**PYCARD – Apoptosis-associated speck-like protein containing a CARD in Sus scrofa [A0A0B8RTB5]**

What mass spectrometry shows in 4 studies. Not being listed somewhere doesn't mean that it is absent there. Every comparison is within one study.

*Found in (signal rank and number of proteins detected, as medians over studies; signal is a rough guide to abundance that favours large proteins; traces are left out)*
- airway leukocytes: #700 of 2400 (1 study)
- peripheral blood mononuclear cells: #1200 of 2800 (1 study)
- lung: #2200 of 6100 (1 study)
- pancreatic ductal organoids: #4100 of 8300 (1 study)